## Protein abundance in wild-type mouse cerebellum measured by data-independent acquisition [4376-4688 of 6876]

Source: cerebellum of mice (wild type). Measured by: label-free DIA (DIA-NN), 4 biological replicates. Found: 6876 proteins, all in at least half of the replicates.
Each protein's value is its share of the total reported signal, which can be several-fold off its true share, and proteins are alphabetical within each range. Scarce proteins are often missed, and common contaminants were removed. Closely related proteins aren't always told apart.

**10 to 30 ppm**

| gene name | protein id | description |
| --- | --- | --- |
| A2m | Q6GQT1 | Alpha-2-macroglobulin-P |
| Abcb10 | Q9JI39 | ATP-binding cassette sub-family B member 10, mitochondrial |
| Abcc8 | B2RUS7 | ATP-binding cassette, sub-family C (CFTR/MRP), member 8 |
| Abhd1 | Q9QZC8 | Protein ABHD1 |
| Acad11 | Q80XL6 | Acyl-CoA dehydrogenase family member 11 |
| Acsl4 | Q9QUJ7 | Long-chain-fatty-acid--CoA ligase 4 |
| Adam17 | Q9Z0F8 | Disintegrin and metalloproteinase domain-containing protein 17 |
| Adcy8 | P97490 | Adenylate cyclase type 8 |
| Ahctf1 | Q8CJF7 | Protein ELYS |
| Akap5 | D3YVF0 | A-kinase anchor protein 5 |
| Akap9 | Q70FJ1 | A-kinase anchor protein 9 |
| Aldh3b1 | Q80VQ0 | Aldehyde dehydrogenase family 3 member B1 |
| Alkbh6 | Q8K2U2 | Probable RNA/DNA demethylase ALKBH6 |
| Angel2 | Q8K1C0 | Protein angel homolog 2 |
| Apba2 | P98084 | Amyloid-beta A4 precursor protein-binding family A member 2 |
| Arhgap12 | Q8C0D4 | Rho GTPase-activating protein 12 |
| Arhgap23 | Q69ZH9 | Rho GTPase-activating protein 23 |
| Arhgef10 | Q8C033 | Rho guanine nucleotide exchange factor 10 |
| Arid1b | E9Q4N7 | AT-rich interactive domain-containing protein 1B |
| Arih2 | Q9Z1K6 | E3 ubiquitin-protein ligase ARIH2 |
| Arl2bp | Q9D385 | ADP-ribosylation factor-like protein 2-binding protein |
| Armh3 | Q6PD19 | Armadillo-like helical domain-containing protein 3 |
| Arvcf | P98203 | Splicing regulator ARVCF |
| Atg16l1 | Q8C0J2 | Autophagy-related protein 16-1 |
| Atg5 | Q99J83 | Autophagy protein 5 |
| Aup1 | P70295 | Lipid droplet-regulating VLDL assembly factor AUP1 |
| B3gat3 | P58158 | Galactosylgalactosylxylosylprotein 3-beta-glucuronosyltransferase 3 |
| Baalc | Q8VHV1 | Brain and acute leukemia cytoplasmic protein |
| Bace1 | P56818 | Beta-secretase 1 |
| Bad | Q61337 | Bcl2-associated agonist of cell death |
| Bag3 | Q9JLV1 | BAG family molecular chaperone regulator 3 |
| Bcat1 | P24288 | Branched-chain-amino-acid aminotransferase, cytosolic |
| Bnip3 | O55003 | BCL2/adenovirus E1B 19 kDa protein-interacting protein 3 |
| C2cd2 | E9Q3C1 | C2 domain-containing protein 2 |
| Cacng8 | Q8VHW2 | Voltage-dependent calcium channel gamma-8 subunit |
| Calcoco1 | Q8CGU1 | Calcium-binding and coiled-coil domain-containing protein 1 |
| Camta1 | A2A891 | Calmodulin-binding transcription activator 1 |
| Cars2 | Q8BYM8 | Probable cysteine--tRNA ligase, mitochondrial |
| Ccdc51 | Q3URS9 | Mitochondrial potassium channel |
| Ccm2 | Q8K2Y9 | Cerebral cavernous malformations protein 2 homolog |
| Ccnt1 | Q9QWV9 | Cyclin-T1 |
| Cd99l2 | Q8BIF0 | CD99 antigen-like protein 2 |
| Cdc123 | Q8CII2 | Translation initiation factor eIF2 assembly protein |
| Cdh7 | Q8BM92 | Cadherin-7 |
| Cdk18 | Q04899 | Cyclin-dependent kinase 18 |
| Cdk19 | Q8BWD8 | Cyclin-dependent kinase 19 |
| Cdk9 | Q99J95 | Cyclin-dependent kinase 9 |
| Cisd3 | B1AR13 | CDGSH iron-sulfur domain-containing protein 3, mitochondrial |
| Clic6 | Q8BHB9 | Chloride intracellular channel protein 6 |
| Cnnm2 | Q3TWN3 | Metal transporter CNNM2 |
| Cnot11 | Q9CWN7 | CCR4-NOT transcription complex subunit 11 |
| Cog1 | Q9Z160 | Conserved oligomeric Golgi complex subunit 1 |
| Cog6 | Q8R3I3 | Conserved oligomeric Golgi complex subunit 6 |
| Commd9 | Q8K2Q0 | COMM domain-containing protein 9 |
| Coq4 | Q8BGB8 | Ubiquinone biosynthesis protein COQ4 homolog, mitochondrial |
| Coq7 | P97478 | NADPH-dependent 3-demethoxyubiquinone 3-hydroxylase, mitochondrial |
| Cox4i2 | Q91W29 | Cytochrome c oxidase subunit 4 isoform 2, mitochondrial |
| Cpeb4 | Q7TN98 | Cytoplasmic polyadenylation element-binding protein 4 |
| Cpne6 | Q9Z140 | Copine-6 |
| Cpq | Q9WVJ3 | Carboxypeptidase Q |
| Crh | Q8CIT0 | Corticoliberin |
| Crtac1 | Q8R555 | Cartilage acidic protein 1 |
| Cry2 | Q9R194 | Cryptochrome-2 |
| Cspg4 | Q8VHY0 | Chondroitin sulfate proteoglycan 4 |
| Ctdspl2 | Q8BG15 | CTD small phosphatase-like protein 2 |
| Ctnna3 | Q65CL1 | Catenin alpha-3 |
| Ctr9 | Q62018 | RNA polymerase-associated protein CTR9 homolog |
| Cybc1 | Q3TYS2 | Cytochrome b-245 chaperone 1 |
| Daam2 | Q80U19 | Disheveled-associated activator of morphogenesis 2 |
| Dact3 | Q0PHV7 | Dapper homolog 3 |
| Ddhd1 | Q80YA3 | Phospholipase DDHD1 |
| Dennd5a | Q6PAL8 | DENN domain-containing protein 5A |
| Derl1 | Q99J56 | Derlin-1 |
| Dhx38 | Q80X98 | RNA helicase |
| Dido1 | Q8C9B9 | Death-inducer obliterator 1 |
| Dipk2a | Q3USZ8 | Divergent protein kinase domain 2A |
| Dnal1 | Q05A62 | Dynein axonemal light chain 1 |
| Dnmt1 | P13864 | DNA (cytosine-5)-methyltransferase 1 |
| Dock3 | Q8CIQ7 | Dedicator of cytokinesis protein 3 |
| Dolpp1 | Q9JMF7 | Dolichyldiphosphatase 1 |
| Dph2 | Q9CR25 | 2-(3-amino-3-carboxypropyl)histidine synthase subunit 2 |
| Dusp10 | Q9ESS0 | Dual specificity protein phosphatase 10 |
| Dvl3 | Q61062 | Segment polarity protein dishevelled homolog DVL-3 |
| Dzank1 | Q8C008 | Double zinc ribbon and ankyrin repeat-containing protein 1 |
| Egfr | Q01279 | Epidermal growth factor receptor |
| Esf1 | Q3V1V3 | ESF1 homolog |
| Exosc6 | Q8BTW3 | Exosome complex component MTR3 |
| Fam177a1 | Q8BR63 | Protein FAM177A1 |
| Fam219a | Q9D772 | Protein FAM219A |
| Fam234a | Q8C0Z1 | Protein FAM234A |
| Far1 | Q922J9 | Fatty acyl-CoA reductase 1 |
| Fat3 | Q8BNA6 | Protocadherin Fat 3 |
| Fcho2 | Q3UQN2 | F-BAR domain only protein 2 |
| Fgb | Q8K0E8 | Fibrinogen beta chain |
| Fgf1 | P61148 | Fibroblast growth factor 1 |
| Fkbp10 | Q61576 | Peptidyl-prolyl cis-trans isomerase FKBP10 |
| Fkbp15 | Q6P9Q6 | FK506-binding protein 15 |
| Foxo3 | Q9WVH4 | Forkhead box protein O3 |
| Fryl | F8VQ05 | FRY-like transcription coactivator |
| Fuca1 | Q99LJ1 | Tissue alpha-L-fucosidase |
| Fxn | O35943 | Frataxin, mitochondrial |
| Gale | Q8R059 | UDP-glucose 4-epimerase |
| Galm | Q8K157 | Galactose mutarotase |
| Galt | Q03249 | Galactose-1-phosphate uridylyltransferase |
| Gatm | Q9D964 | Glycine amidinotransferase, mitochondrial |
| Gdpd5 | Q640M6 | Glycerophosphodiester phosphodiesterase domain-containing protein 5 |
| Gigyf2 | Q6Y7W8 | GRB10-interacting GYF protein 2 |
| Gnb4 | P29387 | Guanine nucleotide-binding protein subunit beta-4 |
| Gnl3l | Q6PGG6 | Guanine nucleotide-binding protein-like 3-like protein |
| Golgb1 | E9PVZ8 | Golgi autoantigen, golgin subfamily b, macrogolgin 1 |
| Gpatch11 | Q3UFS4 | G patch domain-containing protein 11 |
| Grk6 | O70293 | G protein-coupled receptor kinase 6 |
| Grm3 | Q9QYS2 | Metabotropic glutamate receptor 3 |
| Grsf1 | Q8C5Q4 | G-rich sequence factor 1 |
| Gstt3 | Q99L20 | Glutathione S-transferase theta-3 |
| Gtf2a1 | Q99PM3 | Transcription initiation factor IIA subunit 1 |
| Gtf2e2 | Q9D902 | General transcription factor IIE subunit 2 |
| Gtf3c3 | Q3TMP1 | General transcription factor IIIC, polypeptide 3 |
| Gyg1 | Q9R062 | Glycogenin-1 |
| Gys1 | Q9Z1E4 | Glycogen [starch] synthase, muscle |
| Hars2 | Q99KK9 | Histidine--tRNA ligase, mitochondrial |
| Hdac1 | O09106 | Histone deacetylase 1 |
| Hecw2 | Q6I6G8 | E3 ubiquitin-protein ligase HECW2 |
| Hmg20a | Q9DC33 | High mobility group protein 20A |
| Hpca | P84075 | Neuron-specific calcium-binding protein hippocalcin |
| Iba57 | Q8CAK1 | Iron-sulfur cluster assembly factor IBA57, mitochondrial |
| Igf2r | Q07113 | Cation-independent mannose-6-phosphate receptor |
| Inf2 | Q0GNC1 | Inverted formin-2 |
| Insr | P15208 | Insulin receptor |
| IntS13 | Q8QZV7 | Integrator complex subunit 13 |
| Ints3 | Q7TPD0 | Integrator complex subunit 3 |
| Irf2bp2 | E9Q1P8 | Interferon regulatory factor 2-binding protein 2 |
| Irf3 | P70671 | Interferon regulatory factor 3 |
| Irs2 | P81122 | Insulin receptor substrate 2 |
| Itga1 | Q3V3R4 | Integrin alpha-1 |
| Itga3 | Q62470 | Integrin alpha-3 |
| Jak1 | P52332 | Tyrosine-protein kinase JAK1 |
| Jph1 | Q9ET80 | Junctophilin-1 |
| Kank4 | Q6P9J5 | KN motif and ankyrin repeat domain-containing protein 4 |
| Kpna6 | O35345 | Importin subunit alpha-7 |
| Lama1 | P19137 | Laminin subunit alpha-1 |
| Las1l | A2BE28 | Ribosomal biogenesis protein LAS1L |
| Lemd2 | Q6DVA0 | LEM domain-containing protein 2 |
| Lgmn | O89017 | Legumain |
| Lias | Q99M04 | Lipoyl synthase, mitochondrial |
| Lingo1 | Q9D1T0 | Leucine-rich repeat and immunoglobulin-like domain-containing nogo receptor-interacting protein 1 |
| Lrrc20 | Q8CI70 | Leucine-rich repeat-containing protein 20 |
| Lrrfip1 | Q3UZ39 | Leucine-rich repeat flightless-interacting protein 1 |
| Lyar | Q08288 | Cell growth-regulating nucleolar protein |
| Magee1 | Q6PCZ4 | Melanoma-associated antigen E1 |
| Magt1 | Q9CQY5 | Dolichyl-diphosphooligosaccharide--protein glycosyltransferase subunit MAGT1 |
| Maip1 | Q8BHE8 | m-AAA protease-interacting protein 1, mitochondrial |
| Map7 | O88735 | Ensconsin |
| Mark4 | Q8CIP4 | MAP/microtubule affinity-regulating kinase 4 |
| Mars2 | Q499X9 | Methionine--tRNA ligase, mitochondrial |
| Mavs | Q8VCF0 | Mitochondrial antiviral-signaling protein |
| Mepce | Q8K3A9 | 7SK snRNA methylphosphate capping enzyme |
| Mfsd4a | Q6PDC8 | Major facilitator superfamily domain-containing protein 4A |
| Minpp1 | Q9Z2L6 | Multiple inositol polyphosphate phosphatase 1 |
| Mipep | A6H611 | Mitochondrial intermediate peptidase |
| Mmab | Q9D273 | Corrinoid adenosyltransferase MMAB |
| Morc2a | Q69ZX6 | ATPase MORC2A |
| Mrpl2 | Q9D773 | Large ribosomal subunit protein uL2m |
| Mrpl48 | Q8JZS9 | Large ribosomal subunit protein mL48 |
| Mrps7 | Q80X85 | Small ribosomal subunit protein uS7m |
| Mrto4 | Q9D0I8 | mRNA turnover protein 4 homolog |
| Mta3 | Q924K8 | Metastasis-associated protein MTA3 |
| Mtm1 | Q9Z2C5 | Myotubularin |
| Mtres1 | Q9CQF4 | Mitochondrial transcription rescue factor 1 |
| Mvb12b | Q6KAU4 | Multivesicular body subunit 12B |
| Naa30 | Q8CES0 | N-alpha-acetyltransferase 30 |
| Naaa | Q9D7V9 | N-acylethanolamine-hydrolyzing acid amidase |
| Nat10 | Q8K224 | RNA cytidine acetyltransferase |
| Ncbp3 | Q8BZR9 | Nuclear cap-binding protein subunit 3 |
| Ndufaf1 | Q9CWX2 | Complex I intermediate-associated protein 30, mitochondrial |
| Necab2 | Q91ZP9 | N-terminal EF-hand calcium-binding protein 2 |
| Nell2 | Q61220 | Protein kinase C-binding protein NELL2 |
| Nes | Q6P5H2 | Nestin |
| Ngly1 | Q9JI78 | Peptide-N(4)-(N-acetyl-beta-glucosaminyl)asparagine amidase |
| Nmnat1 | Q9EPA7 | Nicotinamide/nicotinic acid mononucleotide adenylyltransferase 1 |
| Nol11 | Q8BJW5 | Nucleolar protein 11 |
| Npc1 | O35604 | NPC intracellular cholesterol transporter 1 |
| Nrbp1 | Q99J45 | Nuclear receptor-binding protein |
| Nubpl | Q9CWD8 | Iron-sulfur cluster transfer protein NUBPL |
| Orai1 | Q8BWG9 | Calcium release-activated calcium channel protein 1 |
| Otulin | Q3UCV8 | Ubiquitin thioesterase otulin |
| P4ha1 | Q60715 | Prolyl 4-hydroxylase subunit alpha-1 |
| Pagr1a | Q99L02 | PAXIP1-associated glutamate-rich protein 1A |
| Parl | Q5XJY4 | Presenilin-associated rhomboid-like protein, mitochondrial |
| Pars2 | Q8CFI5 | Probable proline--tRNA ligase, mitochondrial |
| Pax6 | P63015 | Paired box protein Pax-6 |
| Paxbp1 | P58501 | PAX3- and PAX7-binding protein 1 |
| Pdcl3 | Q8BVF2 | Phosducin-like protein 3 |
| Pfkfb2 | P70265 | 6-phosphofructo-2-kinase/fructose-2,6-bisphosphatase 2 |
| Phf23 | Q8BSN5 | PHD finger protein 23 |
| Pick1 | Q62083 | PRKCA-binding protein |
| Plaat3 | Q8R3U1 | Phospholipase A and acyltransferase 3 |
| Plppr2 | Q8VCY8 | Phospholipid phosphatase-related protein type 2 |
| Plscr1 | Q9JJ00 | Phospholipid scramblase 1 |
| Plxdc1 | Q91ZV7 | Plexin domain-containing protein 1 |
| Polr2h | Q923G2 | DNA-directed RNA polymerases I, II, and III subunit RPABC3 |
| Pon2 | Q62086 | Serum paraoxonase/arylesterase 2 |
| Ppp1r12b | Q8BG95 | Protein phosphatase 1 regulatory subunit 12B |
| Prkrip1 | Q9CWV6 | PRKR-interacting protein 1 |
| Prr3 | Q811B5 | Proline-rich protein 3 |
| Prrc2b | Q7TPM1 | Protein PRRC2B |
| Psmb8 | P28063 | Proteasome subunit beta type-8 |
| Ptprg | Q05909 | Receptor-type tyrosine-protein phosphatase gamma |
| Pus1 | Q9WU56 | Pseudouridylate synthase 1 homolog |
| Qrich1 | Q3UA37 | Transcriptional regulator QRICH1 |
| R3hdm2 | Q80TM6 | R3H domain-containing protein 2 |
| Rab13 | Q9DD03 | Ras-related protein Rab-13 |
| Rabgap1l | A6H6A9 | Rab GTPase-activating protein 1-like |
| Radil | Q69Z89 | Ras-associating and dilute domain-containing protein |
| Ranbp6 | Q8BIV3 | Ran-binding protein 6 |
| Rapgef1 | Q3UHC1 | Rap guanine nucleotide exchange factor (GEF) 1 |
| Rc3h1 | Q4VGL6 | Roquin-1 |
| Rcor3 | Q6PGA0 | REST corepressor 3 |
| Rictor | Q6QI06 | Rapamycin-insensitive companion of mTOR |
| Rit2 | P70425 | GTP-binding protein Rit2 |
| Rmdn2 | Q8BSE0 | Regulator of microtubule dynamics protein 2 |
| Rmnd5a | Q80YQ8 | E3 ubiquitin-protein ligase RMND5A |
| Rnaseh2a | Q9CWY8 | Ribonuclease H2 subunit A |
| Rock1 | P70335 | Rho-associated protein kinase 1 |
| Rrm1 | P07742 | Ribonucleoside-diphosphate reductase large subunit |
| Rrp1 | P56183 | Ribosomal RNA processing protein 1 homolog A |
| Rtf2 | Q99K95 | Replication termination factor 2 |
| Rtl8b | Q9D1F0 | CAAX box 1 homolog A (Human) |
| Saal1 | Q9D2C2 | Protein SAAL1 |
| Saraf | Q8R3Q0 | Store-operated calcium entry-associated regulatory factor |
| Scn1a | A2APX8 | Sodium channel protein type 1 subunit alpha |
| Scn3b | Q8BHK2 | Sodium channel regulatory subunit beta-3 |
| Scrn2 | Q8VCA8 | Secernin-2 |
| Selenok | Q9JLJ1 | Selenoprotein K |
| Sema4b | Q62179 | Semaphorin-4B |
| Serpina3n | Q91WP6 | Serine protease inhibitor A3N |
| Serpinb9 | O08797 | Leukocyte elastase inhibitor |
| Setd1a | E9PYH6 | Histone-lysine N-methyltransferase SETD1A |
| Sfr1 | Q8BP27 | Swi5-dependent recombination DNA repair protein 1 homolog |
| Sirt3 | Q8R104 | NAD-dependent protein deacetylase sirtuin-3 |
| Skic3 | F8VPK0 | Superkiller complex protein 3 |
| Skt | A2AQ25 | Sickle tail protein |
| Slc25a15 | Q9WVD5 | Mitochondrial ornithine transporter 1 |
| Slc25a27 | Q9D6D0 | Mitochondrial uncoupling protein 4 |
| Slc25a32 | Q8BMG8 | Solute carrier family 25 member 32 |
| Slc25a33 | Q3TZX3 | Solute carrier family 25 member 33 |
| Slc25a40 | Q8BGP6 | Mitochondrial glutathione transporter SLC25A40 |
| Slc25a44 | Q8BGF9 | Solute carrier family 25 member 44 |
| Slc41a3 | Q921R8 | Solute carrier family 41 member 3 |
| Slc4a3 | P16283 | Anion exchange protein 3 |
| Slc5a3 | Q9JKZ2 | Sodium/myo-inositol cotransporter |
| Slc7a10 | P63115 | Asc-type amino acid transporter 1 |
| Slc7a2 | P18581 | Cationic amino acid transporter 2 |
| Slco4a1 | Q8K078 | Solute carrier organic anion transporter family member 4A1 |
| Smg8 | Q8VE18 | Nonsense-mediated mRNA decay factor SMG8 |
| Smim8 | Q9CQQ0 | Small integral membrane protein 8 |
| Smug1 | Q6P5C5 | Single-strand selective monofunctional uracil DNA glycosylase |
| Snapin | Q9Z266 | SNARE-associated protein Snapin |
| Sorbs3 | Q9R1Z8 | Vinexin |
| Sos1 | Q62245 | Son of sevenless homolog 1 |
| Spag1 | Q80ZX8 | Sperm-associated antigen 1 |
| Spag7 | Q7TNE3 | Sperm-associated antigen 7 |
| Spock2 | Q9ER58 | Testican-2 |
| Spred2 | Q924S7 | Sprouty-related, EVH1 domain-containing protein 2 |
| Stat2 | Q9WVL2 | Signal transducer and activator of transcription 2 |
| Steep1 | Q8VDP2 | STING ER exit protein |
| Stk11 | Q9WTK7 | Serine/threonine-protein kinase STK11 |
| Stk38l | Q7TSE6 | Serine/threonine-protein kinase 38-like |
| Sugp1 | Q8CH02 | SURP and G-patch domain-containing protein 1 |
| Swap70 | Q6A028 | Switch-associated protein 70 |
| Sybu | Q8BHS8 | Syntabulin |
| Tbl1x | Q9QXE7 | F-box-like/WD repeat-containing protein TBL1X |
| Timm10b | Q9WV96 | Mitochondrial import inner membrane translocase subunit Tim10 B |
| Tlk2 | O55047 | Serine/threonine-protein kinase tousled-like 2 |
| Tmcc2 | Q80W04 | Transmembrane and coiled-coil domains protein 2 |
| Tmem135 | Q9CYV5 | Transmembrane protein 135 |
| Tmem143 | Q8VD26 | Transmembrane protein 143 |
| Tmem181a | A0A338P7C9 | Transmembrane protein 181A |
| Tmem214 | Q8BM55 | Transmembrane protein 214 |
| Tmem259 | Q8CIV2 | Membralin |
| Tp53rkb | Q99PW4 | EKC/KEOPS complex subunit Tp53rkb |
| Trmt2a | Q8BNV1 | tRNA (uracil-5-)-methyltransferase homolog A |
| Trmt6 | Q8CE96 | tRNA (adenine(58)-N(1))-methyltransferase non-catalytic subunit TRM6 |
| Trpv2 | Q9WTR1 | Transient receptor potential cation channel subfamily V member 2 |
| Ttc38 | A3KMP2 | Tetratricopeptide repeat protein 38 |
| Txndc15 | Q6P6J9 | Thioredoxin domain-containing protein 15 |
| Ubap1 | Q8BH48 | Ubiquitin-associated protein 1 |
| Ubr1 | O70481 | E3 ubiquitin-protein ligase UBR1 |
| Ubr3 | Q5U430 | E3 ubiquitin-protein ligase UBR3 |
| Uprt | B1AVZ0 | Uracil phosphoribosyltransferase homolog |
| Uqcc4 | Q6RUT7 | Ubiquinol-cytochrome c reductase complex assembly factor 4 |
| Usp19 | Q3UJD6 | Ubiquitin carboxyl-terminal hydrolase 19 |
| Usp32 | F8VPZ3 | Ubiquitin carboxyl-terminal hydrolase 32 |
| Vamp4 | O70480 | Vesicle-associated membrane protein 4 |
| Vma22 | Q8VE99 | Vacuolar ATPase assembly protein VMA22 |
| Vmp1 | Q99KU0 | Vacuole membrane protein 1 |
| Vps8 | Q0P5W1 | Vacuolar protein sorting-associated protein 8 homolog |
| Wasf2 | Q8BH43 | Actin-binding protein WASF2 |
| Wdr33 | Q8K4P0 | pre-mRNA 3' end processing protein WDR33 |
| Wipi1 | Q8R3E3 | WD repeat domain phosphoinositide-interacting protein 1 |
| Wiz | O88286 | Protein Wiz |
| Wwp1 | Q8BZZ3 | NEDD4-like E3 ubiquitin-protein ligase WWP1 |
| Xpnpep3 | B7ZMP1 | Xaa-Pro aminopeptidase 3 |
| Xpot | Q9CRT8 | Exportin-T |
| Xrcc5 | P27641 | X-ray repair cross-complementing protein 5 |
| Zcchc8 | Q9CYA6 | Zinc finger CCHC domain-containing protein 8 |
| Zfp41 | Q02526 | Zinc finger protein 41 |
| Zfp512b | Q6PHP4 | Zinc finger protein 512B |
| Znf385b | Q8BXJ8 | Zinc finger protein 385B |
| Znfx1 | Q8R151 | NFX1-type zinc finger-containing protein 1 |
| Zw10 | O54692 | Centromere/kinetochore protein zw10 homolog |
| Zyg11b | Q3UFS0 | Protein zyg-11 homolog B |
| Zzef1 | Q5SSH7 | Zinc finger ZZ-type and EF-hand domain-containing protein 1 |